== Heterogeneous nuclear ribonucleoprotein D0 (Hnrnpd) in Mus musculus (entries 1 to 277 of 554) ==

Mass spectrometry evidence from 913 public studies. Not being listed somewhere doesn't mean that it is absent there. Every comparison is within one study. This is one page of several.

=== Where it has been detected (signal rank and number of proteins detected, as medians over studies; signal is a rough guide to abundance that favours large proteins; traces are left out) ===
* forebrain excitatory neurons: no. 14 of 4700 (1 study)
* inhibitory forebrain neurons: no. 19 of 3800 (1 study)
* neocortex: no. 30 of 5100 (1 study)
* cortical GFP-negative cells: no. 34 of 3900 (2 studies, 24 to 45)
* B cells: no. 44 of 6000 (3 studies, 23 to 690)
* lung adenocarcinoma cells: no. 43 of 5500 (1 study)
* orthotopic ovarian tumor: no. 19 of 930 (1 study)
* hepatoma cells: no. 63 of 8600 (1 study)
* dentate gyrus granule cell layer: no. 42 of 3700 (1 study)
* neural retina: no. 62 of 6200 (2 studies, 48 to 77)
* activated splenocytes: no. 63 of 5000 (1 study)
* pancreatic epithelial cells: no. 65 of 5400 (1 study)
* hippocampal neurons: no. 76 of 7300 (2 studies, 46 to 110)
* pluripotent stem cells: no. 75 of 7000 (1 study)
* splenic marginal zone B cells: no. 63 of 4900 (1 study)
* marginal zone B cells: no. 64 of 4900 (1 study)
* spleen B cells: no. 70 of 5900 (2 studies, 45 to 96)
* pancreatic cancer cells: no. 80 of 7100 (1 study)
* head: no. 76 of 5800 (1 study)
* bone marrow pro/pre-B cells: no. 67 of 4200 (1 study)
* retinal progenitor cells: no. 73 of 4700 (1 study)
* kidney medullary cells: no. 70 of 4200 (1 study)
* cerebral microvessels: no. 54 of 2300 (1 study)
* microglia: no. 88 of 5600 (10 studies, middle half 53 to 170)
* mast cells: no. 98 of 6600 (1 study)
* spinal cord stem cell cultures: no. 86 of 4900 (1 study)
* CD4+ T cells: no. 96 of 6100 (9 studies, middle half 84 to 160)
* preCFU-E bone marrow progenitors: no. 85 of 4400 (1 study)
* cardiac outflow tract: no. 100 of 6200 (1 study)
* ovary: no. 110 of 6900 (2 studies, 69 to 150)
* cortical neurons (Mus musculus with West Nile virus): no. 95 of 4800 (1 study)
* neuroblastoma tumor: no. 130 of 8200 (2 studies, 120 to 140)
* leukemia stem cells: no. 120 of 6100 (2 studies, 110 to 130)
* spinal cord neural stem cells: no. 120 of 5400 (1 study)
* preMegE bone marrow progenitors: no. 100 of 4200 (1 study)
* embryonic cerebral cortex: no. 120 of 6200 (2 studies, 110 to 140)
* activated T cells: no. 76 of 2300 (1 study)
* splenic red pulp macrophages: no. 130 of 6400 (1 study)
* spermatocytes: no. 140 of 7000 (1 study)
* spleen: no. 130 of 6100 (13 studies, middle half 85 to 170)
* bone marrow stromal cells: no. 47 of 800 (1 study)
* round spermatids: no. 140 of 6100 (2 studies)
* pre-B cells: no. 98 of 3000 (2 studies, 44 to 150)
* rod photoreceptors: no. 58 of 1100 (1 study)
* muscle stem cells: no. 140 of 5900 (2 studies, 130 to 140)
* blood myeloid cells: no. 140 of 6000 (1 study)
* astrocytes: no. 150 of 6800 (2 studies, 140 to 170)
* pancreatic islets: no. 140 of 5500 (7 studies, 54 to 280)
* cortical cultures (Mus musculus with Human alphaherpesvirus 1): no. 120 of 4100 (1 study)
* CD8+ T cells: no. 150 of 6500 (15 studies, middle half 110 to 210)
* neural stem cells: no. 110 of 3600 (4 studies, 62 to 540)
* small cell lung cancer cells: no. 140 of 5700 (1 study)
* BMA3.1A7 cells: no. 140 of 5500 (1 study)
* cone photoreceptors: no. 65 of 1100 (1 study)
* IMG microglial cells: no. 170 of 7700 (2 studies, 84 to 260)
* peritoneal macrophages: no. 160 of 6800 (1 study)
* lung neutrophils: no. 130 of 4000 (2 studies, 84 to 170)
* activated B cells: no. 180 of 7800 (2 studies, 170 to 190)
* spleen T cells: no. 120 of 3300 (1 study)
* spermatogonia: no. 160 of 5900 (2 studies)
* MEF cells: no. 150 of 5100 (1 study)
* T-cell blasts: no. 130 of 4100 (1 study)
* retina: no. 110 of 3000 (16 studies, middle half 78 to 240)
* bone marrow monocytes: no. 130 of 4100 (1 study)
* hippocampal CA pyramidal cell layer: no. 130 of 3800 (1 study)
* splenic CD4+ T cells: no. 86 of 1700 (1 study)
* skin fibroblasts: no. 150 of 5400 (1 study)
* E0771 cells: no. 160 of 6000 (1 study)
* embryo head: no. 180 of 7400 (1 study)
* Hoxb8 progenitor cells: no. 150 of 4800 (1 study)
* forearm bone: no. 170 of 6400 (1 study)
* fetal liver HSPCs: no. 130 of 3800 (1 study)
* liver endothelial cells: no. 140 of 4100 (1 study)
* blood basophils: no. 140 of 3700 (1 study)
* lung fibroblasts: no. 190 of 7100 (1 study)
* cortical neurons: no. 160 of 4900 (9 studies, middle half 64 to 240)
* cortical cultures: no. 120 of 2700 (2 studies, 77 to 160)
* natural killer cells: no. 160 of 4600 (1 study)
* embryonic stem cells: no. 170 of 4900 (26 studies, middle half 130 to 240)
* peritoneal exudate cells: no. 160 of 4700 (1 study)
* J774A.1 cells: no. 180 of 5900 (1 study)
* neural progenitor cells: no. 120 of 2400 (3 studies, 75 to 660)
* T cells: no. 170 of 5100 (4 studies, 100 to 260)
* pelvis: no. 190 of 6100 (1 study)
* Th2 cells: no. 210 of 7200 (2 studies, 75 to 340)
* bone marrow inflammatory monocytes: no. 210 of 6700 (1 study)
* cultured microglia: no. 220 of 7000 (1 study)
* thymus: no. 230 of 7800 (3 studies, 160 to 430)
* mIMCD-3 cells: no. 190 of 5100 (2 studies, 170 to 210)
* MutuDC cells: no. 210 of 6400 (1 study)
* dorsal root ganglion: no. 240 of 7900 (3 studies, 180 to 1800)
* small intestine: no. 200 of 5200 (3 studies, 120 to 450)
* somites: no. 240 of 7500 (1 study)
* primary neurons: no. 200 of 5000 (2 studies, 130 to 270)
* bone marrow neutrophils: no. 170 of 3700 (4 studies, 120 to 190)
* renal proximal tubule cells: no. 130 of 2000 (1 study)
* gastruloids: no. 200 of 5000 (1 study)
* liver sinusoidal endothelial cells: no. 230 of 6500 (1 study)
* large intestine: no. 240 of 7300 (1 study)
* Hepa 1-6 cells: no. 230 of 6100 (2 studies, 76 to 380)
* MIN6 cells: no. 220 of 5600 (2 studies, 130 to 320)
* cortical projection neurons: no. 110 of 1400 (1 study)
* Hoxb8-derived neutrophils: no. 190 of 3900 (1 study)
* spinal cord macrophages: no. 270 of 8400 (1 study)
* γδT17 cells: no. 230 of 6100 (1 study)
* anterior presomitic mesoderm: no. 260 of 7500 (1 study)
* intestinal epithelial cells: no. 260 of 7300 (1 study)
* brainstem: no. 210 of 5000 (2 studies, 120 to 310)
* Ba/F3 cells: no. 210 of 4900 (3 studies, 170 to 250)
* brain endothelial cells: no. 170 of 3100 (7 studies, 140 to 450)
* Hoxb8-derived macrophages: no. 220 of 5100 (2 studies, 210 to 240)
* glomerular endothelial cells: no. 200 of 4000 (1 study)
* blood progenitor cells: no. 290 of 8300 (1 study)
* AML cells: no. 240 of 5600 (1 study)
* primary myoblasts: no. 230 of 5000 (2 studies, 140 to 310)
* Neuro-2a cells: no. 230 of 5200 (4 studies, 140 to 280)
* macrophages: no. 240 of 5500 (2 studies, 170 to 310)
* immortalized bone marrow-derived macrophages: no. 220 of 4400 (5 studies, 150 to 500)
* mammary tumor cells: no. 170 of 2700 (1 study)
* peritoneal mast cells: no. 230 of 4700 (1 study)
* naive CD4+ T cells: no. 190 of 3100 (3 studies, 63 to 1900)
* embryonic fibroblasts: no. 240 of 4800 (26 studies, middle half 180 to 410)
* bEnd.3 cells: no. 260 of 5300 (2 studies, 220 to 290)
* iKras PDAC cells: no. 250 of 5100 (1 study)
* NCU10K cells: no. 210 of 3600 (1 study)
* lymph node T cells: no. 300 of 7000 (1 study)
* 3T3-L1 adipocytes: no. 190 of 3000 (1 study)
* olfactory bulb: no. 220 of 3600 (3 studies, 110 to 1900)
* circle of Willis: no. 230 of 4000 (1 study)
* testis: no. 260 of 4800 (10 studies, middle half 180 to 300)
* cerebellum: no. 230 of 3600 (11 studies, middle half 93 to 320)
* osteoclasts: no. 220 of 3400 (1 study)
* cortical thymic epithelial cells: no. 210 of 2900 (1 study)
* posterior presomitic mesoderm: no. 330 of 7400 (1 study)
* hematopoietic progenitor cells: no. 310 of 6600 (1 study)
* LSK hematopoietic stem and progenitor cells: no. 150 of 1500 (1 study)
* GT1-7 cells: no. 240 of 3700 (1 study)
* paw skin: no. 320 of 6900 (2 studies, 290 to 360)
* C2C12 cells: no. 300 of 6100 (2 studies, 240 to 360)
* RAW264.7 cells: no. 240 of 3800 (6 studies, 60 to 430)
* gonadal white adipocytes: no. 350 of 7600 (1 study)
* pancreatic beta cells: no. 210 of 2700 (2 studies, 130 to 280)
* muscle satellite cells: no. 210 of 2700 (1 study)
* mesangial cells: no. 240 of 3500 (1 study)
* C2C12 myotubes: no. 240 of 3700 (4 studies, 150 to 1500)
* cytotoxic T cells: no. 320 of 6600 (5 studies, 140 to 400)
* intestinal organoids: no. 270 of 4600 (3 studies, 240 to 290)
* AML12 cells: no. 260 of 4100 (3 studies, 130 to 350)
* NIH-3T3 cells: no. 260 of 4300 (9 studies, middle half 210 to 300)
* tenocytes: no. 320 of 6200 (1 study)
* BV-2 cells: no. 320 of 6000 (5 studies, 230 to 680)
* bone marrow: no. 210 of 2600 (5 studies, 98 to 270)
* glomerulus: no. 260 of 4200 (5 studies, 130 to 750)
* intestine: no. 330 of 6000 (4 studies, 150 to 1100)
* blastocyst: no. 280 of 4200 (5 studies, 200 to 290)
* tail tendon: no. 210 of 2300 (1 study)
* lens: no. 240 of 3100 (2 studies, 220 to 260)
* podocytes: no. 320 of 5500 (2 studies, 230 to 420)
* calvaria: no. 300 of 4600 (1 study)
* lung endothelial cells: no. 130 of 900 (1 study)
* subcutaneous white adipose tissue: no. 350 of 6100 (3 studies, 330 to 440)
* sublingual gland: no. 280 of 3900 (1 study)
* lung: no. 320 of 5000 (22 studies, middle half 220 to 390)
* RAW264.7 cells (Mus musculus with Streptococcus suis): no. 240 of 2800 (1 study)
* naive CD8+ T cells: no. 320 of 4700 (2 studies, 170 to 470)
* fibroblasts: no. 380 of 6400 (2 studies, 200 to 560)
* MH22a cells: no. 380 of 6300 (1 study)
* skeletal muscle endothelial cells: no. 140 of 810 (1 study)
* Hoxb8-FL cells: no. 250 of 2600 (1 study)
* stomach: no. 420 of 7700 (3 studies, 220 to 420)
* Pfa1 embryonic fibroblasts: no. 210 of 1900 (1 study)
* CT26 cells: no. 220 of 2100 (1 study)
* femur: no. 300 of 3700 (2 studies, 150 to 450)
* hematopoietic stem cells: no. 200 of 1500 (3 studies, 130 to 330)
* gonadal adipose tissue: no. 400 of 6400 (1 study)
* PMJ2-R cells: no. 98 of 370 (1 study)
* back skin: no. 320 of 3600 (1 study)
* frontal cortex: no. 350 of 4200 (3 studies, 170 to 610)
* visceral adipose tissue: no. 430 of 6300 (2 studies, 390 to 470)
* pancreatic cancer organoids: no. 390 of 5100 (1 study)
* Pfa1 cells: no. 350 of 4100 (1 study)
* dorsal root ganglion macrophages: no. 240 of 1900 (1 study)
* cochlea: no. 200 of 1300 (1 study)
* LLC cells: no. 410 of 5500 (1 study)
* forepaw: no. 330 of 3500 (1 study)
* LM3 cells: no. 430 of 5800 (1 study)
* preosteoclasts: no. 420 of 5600 (1 study)
* kidney glomerulus: no. 530 of 8800 (1 study)
* bone marrow-derived macrophages: no. 340 of 3600 (13 studies, middle half 270 to 480)
* calvarial osteoblasts: no. 400 of 4800 (1 study)
* heart endothelial cells: no. 160 of 820 (1 study)
* suprachiasmatic nucleus: no. 220 of 1500 (1 study)
* subcutaneous adipose tissue: no. 460 of 6200 (2 studies, 420 to 500)
* reprogrammed hepatocytes: no. 360 of 3800 (1 study)
* granulosa cells: no. 330 of 3200 (1 study)
* bone marrow-derived macrophages (Mus musculus with Mycobacterium avium): no. 280 of 2100 (1 study)
* cerebral cortex: no. 400 of 4500 (15 studies, middle half 300 to 470)
* prostate: no. 330 of 3100 (2 studies, 330 to 340)
* glomeruli: no. 600 of 9700 (1 study)
* adipose tissue: no. 490 of 6500 (1 study)
* CGR8 cells: no. 480 of 6000 (1 study)
* forebrain: no. 430 of 4700 (2 studies, 300 to 550)
* lung tumor-derived cells: no. 270 of 1800 (1 study)
* nucleus pulposus: no. 410 of 4300 (1 study)
* mixed forebrain culture: no. 370 of 3300 (1 study)
* cecum: no. 420 of 4200 (1 study)
* brain: no. 430 of 4400 (42 studies, middle half 330 to 490)
* CLU177 cells: no. 410 of 4100 (1 study)
* pericytes: no. 460 of 5000 (1 study)
* cortex: no. 380 of 3400 (4 studies, 340 to 400)
* bone marrow-derived dendritic cells: no. 350 of 2900 (2 studies, 210 to 500)
* liver-recruited macrophages: no. 450 of 4600 (1 study)
* Y1 cells: no. 390 of 3400 (1 study)
* epididymal white adipose tissue: no. 460 of 4800 (5 studies, 450 to 810)
* intestinal crypts: no. 410 of 3800 (2 studies, 360 to 470)
* jejunum: no. 460 of 4500 (4 studies, 200 to 1400)
* small intestine epithelium: no. 440 of 4200 (2 studies, 420 to 470)
* MC3T3 cells: no. 150 of 480 (1 study)
* immortalized macrophages: no. 490 of 4900 (1 study)
* periodontal ligament: no. 160 of 500 (1 study)
* induced regulatory T cells: no. 430 of 3800 (1 study)
* Paneth cells (Mus musculus with Salmonella enterica): no. 470 of 4600 (1 study)
* thalamus: no. 500 of 5200 (2 studies)
* alveolar type 2 cells: no. 440 of 3700 (1 study)
* skin: no. 370 of 2600 (4 studies, 250 to 410)
* colon epithelium (Mus musculus with Citrobacter rodentium): no. 580 of 6300 (1 study)
* hepatocytes: no. 510 of 4900 (4 studies, 340 to 1000)
* sciatic nerve: no. 580 of 6400 (5 studies, 440 to 800)
* thoracic aorta: no. 480 of 4400 (2 studies, 440 to 530)
* RIL-175 cells: no. 320 of 1900 (1 study)
* Paneth cells: no. 500 of 4600 (1 study)
* colon epithelial cells: no. 510 of 4700 (5 studies, 400 to 1400)
* kidney (Mus musculus with Mouse kidney parvovirus): no. 340 of 2100 (1 study)
* prefrontal cortex: no. 560 of 5600 (4 studies, 360 to 1700)
* hippocampus: no. 470 of 4000 (46 studies, middle half 340 to 640)
* colon: no. 430 of 3300 (12 studies, middle half 310 to 540)
* hypothalamus: no. 450 of 3600 (8 studies, middle half 420 to 540)
* cortico-hippocampal neurons: no. 470 of 3800 (1 study)
* cultured hippocampal neurons: no. 510 of 4400 (1 study)
* ML-1 cells: no. 640 of 7000 (1 study)
* bone marrow myeloid cells: no. 130 of 300 (1 study)
* distal colon: no. 600 of 6000 (1 study)
* motor cortex: no. 360 of 2100 (1 study)
* submandibular gland: no. 490 of 3900 (1 study)
* KP-1 cells: no. 480 of 3600 (1 study)
* kidney: no. 560 of 4800 (28 studies, middle half 440 to 790)
* B16 cells: no. 600 of 5600 (1 study)
* striatum: no. 560 of 4700 (11 studies, middle half 440 to 680)
* left atrium: no. 600 of 5300 (2 studies, 460 to 740)
* bone marrow-derived dendritic cells (Mus musculus with Murine coronavirus): no. 420 of 2600 (1 study)
* pancreas: no. 580 of 4800 (4 studies, 370 to 1400)
* right atrium: no. 620 of 5500 (2 studies, 490 to 750)
* hippocampal slice culture: no. 360 of 1800 (1 study)
* ear dermis: no. 380 of 2000 (1 study)
* ileum: no. 340 of 1600 (3 studies, 160 to 590)
* muscle: no. 510 of 3500 (1 study)
* intestinal dendritic cells: no. 210 of 580 (1 study)
* nucleus accumbens: no. 360 of 1700 (4 studies, 270 to 470)
* proximal colon: no. 680 of 5900 (1 study)
* dentate gyrus: no. 540 of 3800 (2 studies, 410 to 680)
* MPC3 cells: no. 450 of 2500 (1 study)
* aortic root: no. 450 of 2400 (1 study)
* lymph node fibroblastic reticular cells: no. 480 of 2800 (1 study)
* soleus muscle: no. 550 of 3500 (8 studies, middle half 490 to 790)
* cancer-associated fibroblasts: no. 700 of 5500 (1 study)
* ventral tegmental area: no. 540 of 3200 (1 study)
* humerus: no. 150 of 240 (1 study)
* colon absorptive progenitor cells: no. 400 of 1600 (1 study)
* lung tumor: no. 700 of 5000 (2 studies, 88 to 1300)
* morula: no. 490 of 2400 (4 studies, 220 to 660)
* corpus callosum: no. 720 of 5100 (2 studies, 580 to 860)
* superior mesenteric artery: no. 500 of 2400 (1 study)
* colon crypt stem cells: no. 400 of 1600 (1 study)
* synovial fluid: no. 450 of 2000 (1 study)
* colon enterocytes: no. 400 of 1500 (1 study)
* kidney tubules: no. 790 of 6100 (2 studies, 740 to 850)
* ileum (Mus musculus with Schistosoma mansoni): no. 340 of 1100 (1 study)